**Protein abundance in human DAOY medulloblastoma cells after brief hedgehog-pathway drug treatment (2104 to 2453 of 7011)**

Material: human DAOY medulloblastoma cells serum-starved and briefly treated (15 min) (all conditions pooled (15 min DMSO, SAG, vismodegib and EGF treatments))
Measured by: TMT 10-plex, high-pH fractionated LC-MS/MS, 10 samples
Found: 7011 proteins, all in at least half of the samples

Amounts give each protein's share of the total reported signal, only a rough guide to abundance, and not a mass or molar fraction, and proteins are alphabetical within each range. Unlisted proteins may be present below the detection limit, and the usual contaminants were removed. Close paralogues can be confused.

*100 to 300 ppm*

| gene | protein name |
| --- | --- |
| ATG7 | Ubiquitin-like modifier-activating enzyme ATG7 |
| ATP5MF | ATP synthase F(0) complex subunit f, mitochondrial |
| ATP6V1E1 | V-type proton ATPase subunit E 1 |
| BAIAP2 | BAR/IMD domain-containing adapter protein 2 |
| BCAT2 | Branched-chain-amino-acid aminotransferase, mitochondrial |
| CCDC12 | Coiled-coil domain-containing protein 12 |
| CCDC93 | Coiled-coil domain-containing protein 93 |
| CDC27 | Cell division cycle protein 27 homolog |
| CIAPIN1 | Anamorsin |
| COPG2 | Coatomer subunit gamma-2 |
| CPOX | Oxygen-dependent coproporphyrinogen-III oxidase, mitochondrial |
| CUL4B | Cullin-4B |
| DARS2 | Aspartate--tRNA ligase, mitochondrial |
| DLG1 | Disks large homolog 1 |
| EGLN1 | Egl nine homolog 1 |
| GALK2 | N-acetylgalactosamine kinase |
| HEXIM1 | Protein HEXIM1 |
| INF2 | Inverted formin-2 |
| LIN7C | Protein lin-7 homolog C |
| LYPLA1 | Acyl-protein thioesterase 1 |
| MAP7D1 | MAP7 domain-containing protein 1 |
| MED27 | Mediator of RNA polymerase II transcription subunit 27 |
| MTOR | Serine/threonine-protein kinase mTOR |
| MYL6B | Myosin light chain 6B |
| NELFA | Negative elongation factor A |
| NOSIP | Nitric oxide synthase-interacting protein |
| POGLUT3 | Protein O-glucosyltransferase 3 |
| PTRH2 | Peptidyl-tRNA hydrolase 2, mitochondrial |
| RAB13 | Ras-related protein Rab-13 |
| RAB8B | Ras-related protein Rab-8B |
| RBFOX2 | RNA binding protein fox-1 homolog 2 |
| RBM45 | RNA-binding protein 45 |
| SRP19 | Signal recognition particle 19 kDa protein |
| SRPK2 | SRSF protein kinase 2 |
| UQCRH | Cytochrome b-c1 complex subunit 6, mitochondrial |
| USE1 | Vesicle transport protein USE1 |
| USP8 | Ubiquitin carboxyl-terminal hydrolase 8 |
| UTP11 | Probable U3 small nucleolar RNA-associated protein 11 |

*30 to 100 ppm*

| gene | protein |
| --- | --- |
| AAMDC | Mth938 domain-containing protein |
| ACOT1 | Acyl-coenzyme A thioesterase 1 |
| ACOT13 | Acyl-coenzyme A thioesterase 13 |
| ACOT9 | Acyl-coenzyme A thioesterase 9, mitochondrial |
| ACTR10 | Actin-related protein 10 |
| ADD3 | Gamma-adducin |
| ADPRS | ADP-ribosylhydrolase ARH3 |
| AIF1L | Allograft inflammatory factor 1-like |
| AK4 | Adenylate kinase 4, mitochondrial |
| AKT1S1 | Proline-rich AKT1 substrate 1 |
| ANKFY1 | Rabankyrin-5 |
| AP3S1 | AP-3 complex subunit sigma-1 |
| ARFIP1 | Arfaptin-1 |
| ARID1A | AT-rich interactive domain-containing protein 1A |
| ARIH1 | E3 ubiquitin-protein ligase ARIH1 |
| ARL6IP1 | ADP-ribosylation factor-like protein 6-interacting protein 1 |
| ARL8B | ADP-ribosylation factor-like protein 8B |
| ARMC1 | Armadillo repeat-containing protein 1 |
| ARPC5L | Actin-related protein 2/3 complex subunit 5-like protein |
| ATL2 | Atlastin-2 |
| ATOX1 | Copper transport protein ATOX1 |
| ATP13A1 | Endoplasmic reticulum transmembrane helix translocase |
| ATP5PB | ATP synthase peripheral stalk subunit b, mitochondrial |
| ATP6V1D | V-type proton ATPase subunit D |
| BABAM1 | BRISC and BRCA1-A complex member 1 |
| BABAM2 | BRISC and BRCA1-A complex member 2 |
| BCCIP | BRCA2 and CDKN1A-interacting protein |
| BDH2 | Dehydrogenase/reductase SDR family member 6 |
| BOP1 | Ribosome biogenesis protein BOP1 |
| BRD2 | Bromodomain-containing protein 2 |
| BRK1 | Protein BRICK1 |
| C19orf53 | Leydig cell tumor 10 kDa protein homolog |
| CAMK1D | Calcium/calmodulin-dependent protein kinase type 1D |
| CAPN1 | Calpain-1 catalytic subunit |
| CASK | Peripheral plasma membrane protein CASK |
| CCDC22 | Coiled-coil domain-containing protein 22 |
| CCDC91 | Coiled-coil domain-containing protein 91 |
| CDC23 | Cell division cycle protein 23 homolog |
| CDC37L1 | Hsp90 co-chaperone Cdc37-like 1 |
| CDC40 | Pre-mRNA-processing factor 17 |
| CENPF | Centromere protein F |
| CEP290 | Centrosomal protein of 290 kDa |
| CFAP298 | Cilia- and flagella-associated protein 298 |
| CLPTM1 | Putative lipid scramblase CLPTM1 |
| CMTR1 | Cap-specific mRNA (nucleoside-2'-O-)-methyltransferase 1 |
| CNOT1 | CCR4-NOT transcription complex subunit 1 |
| CNOT3 | CCR4-NOT transcription complex subunit 3 |
| COASY | Bifunctional coenzyme A synthase |
| COG6 | Conserved oligomeric Golgi complex subunit 6 |
| COLGALT2 | Procollagen galactosyltransferase 2 |
| COMT | Catechol O-methyltransferase |
| COQ8B | Atypical kinase COQ8B, mitochondrial |
| CPPED1 | Serine/threonine-protein phosphatase CPPED1 |
| CSNK2A2 | Casein kinase II subunit alpha' |
| CUL5 | Cullin-5 |
| CYP51A1 | Lanosterol 14-alpha demethylase |
| DCUN1D1 | DCN1-like protein 1 |
| DCXR | L-xylulose reductase |
| DDI2 | Protein DDI1 homolog 2 |
| DDX24 | ATP-dependent RNA helicase DDX24 |
| DDX49 | Probable ATP-dependent RNA helicase DDX49 |
| DDX54 | ATP-dependent RNA helicase DDX54 |
| DDX56 | Probable ATP-dependent RNA helicase DDX56 |
| DDX6 | Probable ATP-dependent RNA helicase DDX6 |
| DHCR24 | Delta(24)-sterol reductase |
| DHFR | Dihydrofolate reductase |
| DHRS7 | Dehydrogenase/reductase SDR family member 7 |
| DIDO1 | Death-inducer obliterator 1 |
| DPP7 | Dipeptidyl peptidase 2 |
| DRG2 | Developmentally-regulated GTP-binding protein 2 |
| DYRK1A | Dual specificity tyrosine-phosphorylation-regulated kinase 1A |
| EIF2B2 | Translation initiation factor eIF2B subunit beta |
| EIF2B5 | Translation initiation factor eIF2B subunit epsilon |
| EIF3E | Eukaryotic translation initiation factor 3 subunit E |
| ELAC2 | Zinc phosphodiesterase ELAC protein 2 |
| ELP1 | Elongator complex protein 1 |
| EML1 | Echinoderm microtubule-associated protein-like 1 |
| EOGT | EGF domain-specific O-linked N-acetylglucosamine transferase |
| EPB41 | Protein 4.1 |
| EPB41L3 | Band 4.1-like protein 3 |
| EPS15L1 | Epidermal growth factor receptor substrate 15-like 1 |
| ERGIC1 | Endoplasmic reticulum-Golgi intermediate compartment protein 1 |
| EXOC5 | Exocyst complex component 5 |
| EXOSC7 | Exosome complex component RRP42 |
| FAM114A1 | Protein NOXP20 |
| FAM120B | Constitutive coactivator of peroxisome proliferator-activated receptor gamma |
| FARS2 | Phenylalanine--tRNA ligase, mitochondrial |
| FBXO7 | F-box only protein 7 |
| GAK | Cyclin-G-associated kinase |
| GBA1 | Lysosomal acid glucosylceramidase |
| GDE1 | Glycerophosphodiester phosphodiesterase 1 |
| GDI1 | Rab GDP dissociation inhibitor alpha |
| GEMIN2 | Gem-associated protein 2 |
| GEMIN4 | Gem-associated protein 4 |
| GFM2 | Ribosome-releasing factor 2, mitochondrial |
| GGCX | Vitamin K-dependent gamma-carboxylase |
| GLB1 | Beta-galactosidase |
| GLIPR2 | Golgi-associated plant pathogenesis-related protein 1 |
| GLTP | Glycolipid transfer protein |
| GNG12 | Guanine nucleotide-binding protein G(I)/G(S)/G(O) subunit gamma-12 |
| GNPDA1 | Glucosamine-6-phosphate deaminase 1 |
| GOLGA2 | Golgin subfamily A member 2 |
| GORASP2 | Golgi reassembly-stacking protein 2 |
| GPS2 | G protein pathway suppressor 2 |
| GRIPAP1 | GRIP1-associated protein 1 |
| GSPT2 | Eukaryotic peptide chain release factor GTP-binding subunit ERF3B |
| GTF2F1 | General transcription factor IIF subunit 1 |
| GTF3C4 | General transcription factor 3C polypeptide 4 |
| GTPBP1 | GTP-binding protein 1 |
| GYG1 | Glycogenin-1 |
| HBS1L | HBS1-like protein |
| HDGFL3 | Hepatoma-derived growth factor-related protein 3 |
| HDHD5 | Haloacid dehalogenase-like hydrolase domain-containing 5 |
| HEATR3 | HEAT repeat-containing protein 3 |
| HIBCH | 3-hydroxyisobutyryl-CoA hydrolase, mitochondrial |
| HK2 | Hexokinase-2 |
| HLTF | Helicase-like transcription factor |
| HMG20A | High mobility group protein 20A |
| HMGN4 | High mobility group nucleosome-binding domain-containing protein 4 |
| HMOX2 | Heme oxygenase 2 |
| IAH1 | Isoamyl acetate-hydrolyzing esterase 1 homolog |
| IMP4 | U3 small nucleolar ribonucleoprotein protein IMP4 |
| IMPA1 | Inositol monophosphatase 1 |
| IMPDH1 | Inosine-5'-monophosphate dehydrogenase 1 |
| JAM3 | Junctional adhesion molecule C |
| KLC4 | Kinesin light chain 4 |
| KNTC1 | Kinetochore-associated protein 1 |
| KSR1 | Kinase suppressor of Ras 1 |
| LEMD3 | Inner nuclear membrane protein Man1 |
| LEO1 | RNA polymerase-associated protein LEO1 |
| LMF2 | Lipase maturation factor 2 |
| LRBA | Lipopolysaccharide-responsive and beige-like anchor protein |
| LRSAM1 | E3 ubiquitin-protein ligase LRSAM1 |
| LSM12 | Protein LSM12 |
| LSM2 | U6 snRNA-associated Sm-like protein LSm2 |
| LUZP1 | Leucine zipper protein 1 |
| LZTFL1 | Leucine zipper transcription factor-like protein 1 |
| MADD | MAP kinase-activating death domain protein |
| MAPK3 | Mitogen-activated protein kinase 3 |
| MAT2B | Methionine adenosyltransferase 2 subunit beta |
| MAVS | Mitochondrial antiviral-signaling protein |
| MDK | Midkine |
| MED14 | Mediator of RNA polymerase II transcription subunit 14 |
| MLYCD | Malonyl-CoA decarboxylase, mitochondrial |
| MPV17 | Mitochondrial inner membrane protein Mpv17 |
| MRPL16 | Large ribosomal subunit protein uL16m |
| MRPL47 | Large ribosomal subunit protein uL29m |
| MRPL9 | Large ribosomal subunit protein bL9m |
| MRPS12 | Small ribosomal subunit protein uS12m |
| MRPS18A | Large ribosomal subunit protein mL66 |
| MRPS18B | Small ribosomal subunit protein mS40 |
| MRPS35 | Small ribosomal subunit protein mS35 |
| MTARC2 | Mitochondrial amidoxime reducing component 2 |
| MVK | Mevalonate kinase |
| MYDGF | Myeloid-derived growth factor |
| MYO9B | Unconventional myosin-IXb |
| NAA50 | N-alpha-acetyltransferase 50 |
| NAGK | N-acetyl-D-glucosamine kinase |
| NAPG | Gamma-soluble NSF attachment protein |
| NCDN | Neurochondrin |
| NCOR1 | Nuclear receptor corepressor 1 |
| NDUFB10 | NADH dehydrogenase [ubiquinone] 1 beta subcomplex subunit 10 |
| NDUFB6 | NADH dehydrogenase [ubiquinone] 1 beta subcomplex subunit 6 |
| NEDD1 | Protein NEDD1 |
| NEFL | Neurofilament light polypeptide |
| NGDN | Neuroguidin |
| NIPBL | Nipped-B-like protein |
| NOL8 | Nucleolar protein 8 |
| NOL9 | Polynucleotide 5'-hydroxyl-kinase NOL9 |
| NOP16 | Nucleolar protein 16 |
| NSA2 | Ribosome biogenesis protein NSA2 homolog |
| NSUN4 | 5-cytosine rRNA methyltransferase NSUN4 |
| NSUN5 | 28S rRNA (cytosine-C(5))-methyltransferase |
| NTPCR | Cancer-related nucleoside-triphosphatase |
| NUCB2 | Nucleobindin-2 |
| NUF2 | Kinetochore protein Nuf2 |
| NUP160 | Nuclear pore complex protein Nup160 |
| NUP58 | Nucleoporin p58/p45 |
| NXN | Nucleoredoxin |
| OCRL | Inositol polyphosphate 5-phosphatase OCRL |
| P3H2 | Prolyl 3-hydroxylase 2 |
| PAIP2 | Polyadenylate-binding protein-interacting protein 2 |
| PALMD | Palmdelphin |
| PANK4 | 4'-phosphopantetheine phosphatase |
| PCYOX1 | Prenylcysteine oxidase 1 |
| PDCD10 | Programmed cell death protein 10 |
| PDE12 | 2',5'-phosphodiesterase 12 |
| PEX19 | Peroxisomal biogenesis factor 19 |
| PHLDB2 | Pleckstrin homology-like domain family B member 2 |
| PIN1 | Peptidyl-prolyl cis-trans isomerase NIMA-interacting 1 |
| PIP4K2C | Phosphatidylinositol 5-phosphate 4-kinase type-2 gamma |
| PKN1 | Serine/threonine-protein kinase N1 |
| PLEKHA5 | Pleckstrin homology domain-containing family A member 5 |
| PLS1 | Plastin-1 |
| PMVK | Phosphomevalonate kinase |
| POGZ | Pogo transposable element with ZNF domain |
| POLDIP3 | Polymerase delta-interacting protein 3 |
| POP1 | Ribonucleases P/MRP protein subunit POP1 |
| POR | NADPH--cytochrome P450 reductase |
| POU2F1 | POU domain, class 2, transcription factor 1 |
| PPFIBP1 | Liprin-beta-1 |
| PPP1R9B | Neurabin-2 |
| PREPL | Prolyl endopeptidase-like |
| PRKAA1 | 5'-AMP-activated protein kinase catalytic subunit alpha-1 |
| PRPS1 | Ribose-phosphate pyrophosphokinase 1 |
| PSMB10 | Proteasome subunit beta type-10 |
| PSMD5 | 26S proteasome non-ATPase regulatory subunit 5 |
| PSMD9 | 26S proteasome non-ATPase regulatory subunit 9 |
| PUM1 | Pumilio homolog 1 |
| PUS1 | Pseudouridylate synthase 1 homolog |
| PWP1 | Periodic tryptophan protein 1 homolog |
| PXDN | Peroxidasin homolog |
| PYM1 | Partner of Y14 and mago |
| QRICH1 | Transcriptional regulator QRICH1 |
| RAB2A | Ras-related protein Rab-2A |
| RABL6 | Rab-like protein 6 |
| RBM10 | RNA-binding protein 10 |
| RBM15 | RNA-binding protein 15 |
| RBM26 | RNA-binding protein 26 |
| RBM8A | RNA-binding protein 8A |
| RDH14 | Retinol dehydrogenase 14 |
| RELCH | RAB11-binding protein RELCH |
| REXO4 | RNA exonuclease 4 |
| RFC2 | Replication factor C subunit 2 |
| RHOG | Rho-related GTP-binding protein RhoG |
| RIDA | 2-iminobutanoate/2-iminopropanoate deaminase |
| RNASEH2B | Ribonuclease H2 subunit B |
| RNF20 | E3 ubiquitin-protein ligase BRE1A |
| RNF214 | RING finger protein 214 |
| RNF5 | E3 ubiquitin-protein ligase RNF5 |
| RPS28 | Small ribosomal subunit protein eS28 |
| RPS6KA1 | Ribosomal protein S6 kinase alpha-1 |
| RSF1 | Remodeling and spacing factor 1 |
| SCYL2 | SCY1-like protein 2 |
| SDF4 | 45 kDa calcium-binding protein |
| SEC16A | Protein transport protein Sec16A |
| SEC23A | Protein transport protein Sec23A |
| SEC24D | Protein transport protein Sec24D |
| SGPL1 | Sphingosine-1-phosphate lyase 1 |
| SLC25A12 | Electrogenic aspartate/glutamate antiporter SLC25A12, mitochondrial |
| SLC7A5 | Large neutral amino acids transporter small subunit 1 |
| SMARCD1 | SWI/SNF-related matrix-associated actin-dependent regulator of chromatin subfamily D member 1 |
| SMC1B | Structural maintenance of chromosomes protein 1B |
| SNRPD1 | Small nuclear ribonucleoprotein Sm D1 |
| SNRPE | Small nuclear ribonucleoprotein E |
| SNRPF | Small nuclear ribonucleoprotein F |
| SPARC | SPARC |
| SPAST | Spastin |
| SPC25 | Kinetochore protein Spc25 |
| SPR | Sepiapterin reductase |
| SRM | Spermidine synthase |
| SSR4 | Translocon-associated protein subunit delta |
| STXBP1 | Syntaxin-binding protein 1 |
| SUOX | Sulfite oxidase, mitochondrial |
| SURF2 | Surfeit locus protein 2 |
| SURF6 | Surfeit locus protein 6 |
| SVIL | Supervillin |
| SYNE2 | Nesprin-2 |
| TACC3 | Transforming acidic coiled-coil-containing protein 3 |
| TACO1 | Translational activator of cytochrome c oxidase 1 |
| TAP1 | Antigen peptide transporter 1 |
| TARS2 | Threonine--tRNA ligase, mitochondrial |
| TASOR | Protein TASOR |
| TBC1D9B | TBC1 domain family member 9B |
| TBK1 | Serine/threonine-protein kinase TBK1 |
| TENM3 | Teneurin-3 |
| TFIP11 | Tuftelin-interacting protein 11 |
| TFPI2 | Tissue factor pathway inhibitor 2 |
| TGM2 | Protein-glutamine gamma-glutamyltransferase 2 |
| TGOLN2 | Trans-Golgi network integral membrane protein 2 |
| THOC3 | THO complex subunit 3 |
| THOC7 | THO complex subunit 7 |
| TIGAR | Fructose-2,6-bisphosphatase TIGAR |
| TIMM8B | Mitochondrial import inner membrane translocase subunit Tim8 B |
| TIMM9 | Mitochondrial import inner membrane translocase subunit Tim9 |
| TLN2 | Talin-2 |
| TM9SF1 | Transmembrane 9 superfamily member 1 |
| TNPO1 | Transportin-1 |
| TOE1 | Target of EGR1 protein 1 |
| TOM1 | Target of Myb1 membrane trafficking protein |
| TOMM20 | Mitochondrial import receptor subunit TOM20 homolog |
| TPMT | Thiopurine S-methyltransferase |
| TPPP3 | Tubulin polymerization-promoting protein family member 3 |
| TRIP12 | E3 ubiquitin-protein ligase TRIP12 |
| TTC4 | Tetratricopeptide repeat protein 4 |
| TTLL12 | Tubulin--tyrosine ligase-like protein 12 |
| TUBA4A | Tubulin alpha-4A chain |
| UACA | Uveal autoantigen with coiled-coil domains and ankyrin repeats |
| UBA6 | Ubiquitin-like modifier-activating enzyme 6 |
| UBAC2 | Ubiquitin-associated domain-containing protein 2 |
| UBE2H | Ubiquitin-conjugating enzyme E2 H |
| UCHL5 | Ubiquitin carboxyl-terminal hydrolase isozyme L5 |
| UQCR10 | Cytochrome b-c1 complex subunit 9 |
| URI1 | Unconventional prefoldin RPB5 interactor 1 |
| UTP18 | U3 small nucleolar RNA-associated protein 18 homolog |
| UTP23 | rRNA-processing protein UTP23 homolog |
| VAC14 | Protein VAC14 homolog |
| VAMP3 | Vesicle-associated membrane protein 3 |
| VCPIP1 | Deubiquitinating protein VCPIP1 |
| VPS13C | Intermembrane lipid transfer protein VPS13C |
| VPS18 | Vacuolar protein sorting-associated protein 18 homolog |
| VPS33A | Vacuolar protein sorting-associated protein 33A |
| VPS52 | Vacuolar protein sorting-associated protein 52 homolog |
| VTA1 | Vacuolar protein sorting-associated protein VTA1 homolog |
| WDR26 | WD repeat-containing protein 26 |
| WNK1 | Serine/threonine-protein kinase WNK1 |
| WRNIP1 | ATPase WRNIP1 |
| XPNPEP1 | Xaa-Pro aminopeptidase 1 |
| XPNPEP3 | Xaa-Pro aminopeptidase 3 |
| XPO7 | Exportin-7 |
| YARS2 | Tyrosine--tRNA ligase, mitochondrial |
| ZNF622 | Cytoplasmic 60S subunit biogenesis factor ZNF622 |